# Kidney mitochondrial carrier protein 1 (SLC25A30) in Homo sapiens

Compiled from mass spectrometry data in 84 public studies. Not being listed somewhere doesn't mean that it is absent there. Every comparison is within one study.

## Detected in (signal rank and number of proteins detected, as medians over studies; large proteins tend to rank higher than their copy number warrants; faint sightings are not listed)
- RMG-1 cells	rank 1000 of 2500 (1 study)
- liver sinusoidal endothelial cells	rank 2700 of 6800 (1 study)
- CD4+ T cells	rank 2900 of 7700 (1 study)
- MEG-01 cells	rank 3000 of 7300 (2 studies, 2400 to 3600)
- frontal cortex	rank 2400 of 4100 (1 study)
- Flp-In T-REx 293 cells	rank 3500 of 8300 (1 study)
- MIA PaCa-2 cells	rank 3700 of 8600 (1 study)
- HAP1 cells	rank 3500 of 7800 (4 studies, 2000 to 4300)
- proximal tubular epithelial cells	rank 3300 of 6400 (1 study)
- kidney	rank 3300 of 6400 (1 study)
- left ventricle	rank 3400 of 6700 (2 studies, 2700 to 4200)
- kidney tubulointerstitium	rank 3500 of 6800 (1 study)
- iPSC-derived macrophages	rank 4100 of 9100 (1 study)
- keratinocytes	rank 3100 of 4900 (1 study)
- HEK293T cells	rank 3900 of 7200 (3 studies, 3900 to 4600)
- K029A cells	rank 3900 of 6600 (1 study)
- kidney cortex	rank 3700 of 6200 (1 study)
- T-REx-293 cells	rank 4500 of 8900 (1 study)
- kidney tubules	rank 3400 of 5000 (1 study)
- HEK293 cells	rank 4300 of 7500 (3 studies, 3600 to 4800)
- MV4-11 cells	rank 4600 of 7400 (1 study)
- HMy2.C1R cells	rank 4700 of 7700 (1 study)
- NCI-H1568 cells	rank 4600 of 7200 (1 study)
- IMR-90 cells	rank 4700 of 7500 (1 study)
- MDA-MB-231 cells	rank 4900 of 8000 (2 studies, 4600 to 5200)
- kidney tubular epithelial cells	rank 5300 of 9200 (1 study)
- MCF-7 cells	rank 4900 of 7800 (5 studies, 2800 to 5100)
- glioma stem cells	rank 5200 of 8500 (2 studies, 4000 to 6400)
- K562 cells	rank 5000 of 7700 (1 study)
- NALM-6 cells	rank 5200 of 8100 (1 study)
- MDA-MB-468 cells	rank 6100 of 11000 (1 study)
- HepG2 cells	rank 5400 of 8300 (2 studies, 5200 to 5700)
- SH-SY5Y cells	rank 5500 of 8400 (1 study)
- D283 Med cells	rank 5900 of 9600 (1 study)
- prostate cancer cells	rank 5900 of 9600 (1 study)
- mobilized peripheral blood CD34+ cells	rank 5600 of 8300 (1 study)
- SEM cells	rank 5700 of 8100 (1 study)
- SK-MEL-28 cells	rank 7600 of 11000 (1 study)

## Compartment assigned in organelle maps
- mitochondrion	NCI-H1568 cells, NCI-H1975 cells, NCI-H2009 cells, Flp-In 293 cells, HEK293 cells
- mitochondrial membrane	HCC827 cells, MCF7 cells, NCI-H322 cells, U251 cells

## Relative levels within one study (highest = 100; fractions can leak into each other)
- SK-BR-3 cells 100, BT-549 cells 95, HCC1954 cells 85, LCC2 cells 80, down to HCC1937 cells 18
- SUP-B15 cells 100, COG-LL-355h cells 92, ALL-PO cells 81, TMD5 cells 63, down to CCRF-HSB-2 cells 16
- NOMO-1 cells 100, MOLM-16 cells 79, K562 cells 32

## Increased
- human 22Rv1 prostate cancer cells vs human RWPE-1 benign prostate epithelial cells; 22Rv1 prostate cancer cells vs benign RWPE-1 cells, both in MEM: 2.1x (n=3)
- human A375 melanoma cells; riboflavin-deficient vs 1 µM riboflavin medium, 144 h: 1.5x (n=5)
- primary B cells isolated from human peripheral blood and cultured; EBV infection (4 days) vs uninfected: 1.5x (n=3)
- cultured human cells (FamB set); Torin plus ATR inhibitor vs Torin alone: 1.5x (n=4)
- human HEK293T cells; NDUFAF4 knockout vs wild type: 1.5x (n=3)
- proliferative early-passage human IMR90 lung fibroblasts; Inflachromene (5 days) vs untreated: 2.1x (n=3)
- induced hepatocytes differentiated from human iPSCs in culture vs human induced pluripotent stem cells; induced hepatocytes vs iPSCs, both control: quantified only in iHep control (n=5)
- H9 human embryonic stem cells differentiating into induced neurons by NGN2 induction; day 1 vs day 0 of neuronal differentiation: 1.4x (n=2)
- H9 human embryonic stem cells differentiating into induced neurons by NGN2 induction; day 2 vs day 0 of neuronal differentiation: 1.3x (n=2)
- H9 human embryonic stem cells differentiating into induced neurons by NGN2 induction; day 6 vs day 0 of neuronal differentiation: 1.4x (n=2)
- H9 human embryonic stem cells differentiating into induced neurons by NGN2 induction; day 8 vs day 0 of neuronal differentiation: 1.8x (n=2); this study has 2 more such comparisons
- human iPSC-derived endothelial cells vs human induced pluripotent stem cells; iPSC-derived endothelial cells (day 21) vs undifferentiated iPSCs: 10x (n=3)
- human K562 cells stably transduced with a lentiviral vector; LIN28A overexpression vs empty vector: 1.4x (n=3)
- human LNCaP prostate cancer cells vs human RWPE-1 benign prostate epithelial cells; LNCaP prostate cancer cells vs benign RWPE-1 cells, both in MEM: 4.1x (n=3)
- human LNCaP cells grown in charcoal-stripped serum medium; 10 nM R1881 vs ethanol vehicle: 1.8x (n=3)
- human PANC-1 pancreatic cancer cells; RMC-7977 (168 h) vs DMSO: 4.4x (n=3)
- human PC3 prostate cancer cells vs human RWPE-1 benign prostate epithelial cells; PC3 prostate cancer cells vs benign RWPE-1 cells, both in MEM: 1.7x (n=3)

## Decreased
- surgically resected breast tissue from patients with triple-negative breast cancer; triple-negative breast tumor vs matched adjacent non-tumor tissue: 11x (n=9)
- human HepG2 hepatoma cells; diclofenac vs DMSO vehicle: 2.1x (n=3)
- proliferative early-passage human IMR90 lung fibroblasts; serum starvation (0.01% FBS, 1 day) vs complete medium: 1.6x (n=3)
- human K029A melanoma cells; chronic BRAF-inhibitor resistant vs parental, both DMSO-treated: 1.7x (n=3)
- immortalized human KM155C25 skeletal muscle satellite cells; differentiation day 2 (48 h) vs proliferating myoblasts (day -1): 1.3x (n=3)
- immortalized human KM155C25 skeletal muscle satellite cells; differentiation day 3 (72 h) vs proliferating myoblasts (day -1): 1.4x (n=3)
- immortalized human KM155C25 skeletal muscle satellite cells; differentiation day 4 (96 h) vs proliferating myoblasts (day -1): 1.4x (n=3)
- human MCF7 breast cancer cells; STARD7 shRNA knockdown vs control shRNA: 1.6x (n=3)
- human MCF7 breast cancer cells; tamoxifen-resistant (TAMR) cells with 4-hydroxytamoxifen vs parental cells in normal medium: 1.5x (n=3)
- human MCF7 breast cancer cells; long-term estrogen deprivation vs parental regular medium: 1.9x (n=3)
- human MOLM-14 acute myeloid leukemia cells; 100 nM crenolanib vs DMSO control: 1.6x (n=3)
- human U1 promonocytic cells latently infected with HIV-1; DON vs untreated: 1.4x (n=3)
- human U1 promonocytic cells latently infected with HIV-1; DON plus prostratin vs untreated: 1.4x (n=3)
- tissue-engineered human veins; reconditioning with whole blood vs decellularized: 1.3x (n=15)

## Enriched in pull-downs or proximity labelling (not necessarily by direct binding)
- anti-FLAG pull-downs from human cultured cells; COX4-Flag pull-down vs COA7 knockout control: quantified only in COX4-Flag bait (n=3)
- streptavidin pull-downs of mitochondrial fractions from human cultured cells expressing TurboID (BF) fusions; NDUFA9 pull-down vs mitochondrial-targeted control, empty vector, DMSO: 3.6x (n=3)
- anti-FLAG pull-downs from human HaCaT keratinocytes expressing FLAG-tagged dengue virus envelope protein; E273T envelope pull-down vs control pull-down: quantified only in HaCaT E273T (n=3)
- anti-FLAG pull-downs from human Flp-In T-REx HEK293 cells inducibly expressing V5-FLAG-tagged GCase or empty vector; E326K GCase pull-down vs empty vector control: 15x (n=2)
- anti-FLAG pull-downs from human Flp-In T-REx HEK293 cells inducibly expressing V5-FLAG-tagged GCase or empty vector; L444P GCase pull-down vs empty vector control: 14x (n=2)
- anti-His pull-downs from human HEK293T Flp-In T-REx cells after DSP cross-linking and digitonin lysis; AFG3L2-His pull-down vs cells without His-tagged bait: 13x (n=4)
- anti-His pull-downs from human HEK293T Flp-In T-REx cells after DSP cross-linking and digitonin lysis; AFG3L2 E408Q-His pull-down vs cells without His-tagged bait: 7.6x (n=4)
- streptavidin pull-downs from human cells with doxycycline-induced NRAS Q61R expression after 14 days of senescence induction; 673A-MA probe pull-down vs DMSO no-probe control: quantified only in 673A-MA probe (n=4)

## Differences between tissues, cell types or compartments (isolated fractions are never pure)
- Homo sapiens CD4+ T cells; membrane/organelle fraction vs cytosol, resting cells: 7.6x higher (n=3)